## KLKB1, Plasma kallikrein in Bos taurus

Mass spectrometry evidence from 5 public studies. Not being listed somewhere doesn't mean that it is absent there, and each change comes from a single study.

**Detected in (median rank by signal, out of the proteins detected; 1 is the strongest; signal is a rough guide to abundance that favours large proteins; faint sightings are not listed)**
• blood serum: #75 of 400 (1 study)
• blood plasma: #180 of 260 (1 study)

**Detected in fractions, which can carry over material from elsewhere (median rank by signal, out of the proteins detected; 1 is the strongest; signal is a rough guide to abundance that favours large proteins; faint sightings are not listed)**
• fetal bovine serum, small extracellular vesicles: #65 of 800 (1 study)
• blood serum, filter-retained particles: #300 of 1100 (1 study)

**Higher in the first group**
• blood serum of dairy cows; subclinical mastitis vs healthy: 1.4× (n=10)

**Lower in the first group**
• small extracellular vesicles isolated by ultracentrifugation from foetal bovine serum; heat inactivation after EV depletion vs heat inactivation before EV depletion: 1.5× (n=3)